Title: Agtpbp1 – Cytosolic carboxypeptidase 1, Mus musculus

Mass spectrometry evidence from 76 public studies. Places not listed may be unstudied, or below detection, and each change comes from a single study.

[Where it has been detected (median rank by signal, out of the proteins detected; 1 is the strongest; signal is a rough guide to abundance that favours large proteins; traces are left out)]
  small intestine  no. 850 of 6900 (1 study)
  pancreas  no. 1000 of 7000 (3 studies, 800 to 4200)
  cortical GFP-negative cells  no. 1800 of 4700 (1 study)
  cortical neurons  no. 2600 of 6900 (3 studies, 2300 to 4000)
  striatum  no. 2700 of 7200 (4 studies, 2200 to 4600)
  cerebellum  no. 2700 of 6900 (3 studies, 1900 to 4100)
  thalamus  no. 3200 of 8800 (1 study)
  retina  no. 2900 of 7300 (1 study)
  activated splenocytes  no. 2600 of 5000 (1 study)
  midbrain  no. 2600 of 5100 (1 study)
  hippocampal neurons  no. 3300 of 7300 (2 studies, 2800 to 3900)
  corpus callosum  no. 2800 of 5100 (2 studies, 1900 to 3700)
  prefrontal cortex  no. 3200 of 6300 (2 studies, 2200 to 4200)
  cerebral cortex  no. 3400 of 7000 (3 studies, 3000 to 4600)
  cortical neurons (Mus musculus with West Nile virus)  no. 2900 of 4800 (1 study)
  kidney  no. 4300 of 11000 (1 study)
  heart  no. 3300 of 5900 (1 study)
  liver  no. 4400 of 11000 (1 study)
  embryonic fibroblasts  no. 3600 of 6800 (3 studies, 1900 to 4000)
  hippocampus  no. 3400 of 6000 (11 studies, middle half 2800 to 4100)
  dentate gyrus  no. 3000 of 4700 (1 study)
  bone marrow-derived macrophages  no. 3900 of 7800 (1 study)
  brain  no. 3900 of 6600 (17 studies, middle half 3200 to 4600)
  colon  no. 4500 of 8800 (1 study)
  brown adipose tissue  no. 3500 of 5300 (1 study)
  Th2 cells  no. 4300 of 7200 (1 study)
  blood myeloid cells  no. 4000 of 6000 (1 study)
  primary neurons  no. 5000 of 9200 (1 study)
  hypothalamus  no. 4400 of 6300 (1 study)
  subcutaneous adipose tissue  no. 5900 of 8700 (1 study)
  testis  no. 5800 of 8400 (1 study)
  visceral adipose tissue  no. 6000 of 8700 (1 study)

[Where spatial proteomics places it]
  cytoplasm  liver

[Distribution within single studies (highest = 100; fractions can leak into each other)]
  brain 100, kidney 51, liver 48

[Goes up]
  hippocampus of adult mice; type 2 diabetes (DMSO vehicle) vs healthy control: 2.4× (n=4)
  sorted male germ cells from mouse testis; round spermatids vs late diplotene spermatocytes: 2.1× (n=3)
  sciatic nerve of 12-week-old female mice; spared nerve injury vs sham surgery, 7 days after: 1.7× (n=6)
  sciatic nerve of 4-week-old female mice; spared nerve injury vs sham surgery, 7 days after: 1.5× (n=6)
  sciatic nerve of 12-week-old male mice; spared nerve injury vs sham surgery, 7 days after: 1.8× (n=6)
  sciatic nerve of 4-week-old male mice; spared nerve injury vs sham surgery, 7 days after: 1.6× (n=6)

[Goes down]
  brain of C57BL/6J mice; 4 weeks vs 1 week of age: 1.7× (n=9)
  TRF2ts Trf2-/-;p53-/- mouse embryonic fibroblasts; LB100 vs control shRNA without drug, both after 3 h telomere uncapping at 37 °C: 1.7× (n=3)
  hippocampus of 10-week-old male mice; CMTR1 conditional knockout (Emx1-Cre) vs wild type: 1.4× (n=4)
  cultured primary mouse mast cells; IgE and IL-33 vs untreated: 1.6× (n=4)
  RAW264.7-Dox-Cas9 mouse macrophage cells with Cas9 induced by doxycycline; LPS vs untreated, in ROSA control knockout cells: 1.8× (n=3)
  right ventricle of mice; Pkp2 conditional knockout vs control: 1.3× (n=5)
  back skin of adult mice; imiquimod with vehicle gel vs vehicle gel only: 2.1× (n=6)

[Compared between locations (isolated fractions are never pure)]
  Mus musculus; dorsal spinal cord vs dorsal root ganglia: 2.3× higher (n=6)
  Mus musculus; kidney vs brain: 2× lower (n=2)
  Mus musculus; liver vs brain: 2.1× lower (n=2)

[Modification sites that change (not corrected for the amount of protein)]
  S483 phosphorylation (Q641K1): cortex of 4-6 week-old mice; TrkC D240A;D242A knock-in vs wild type: 1.4× lower (n=4)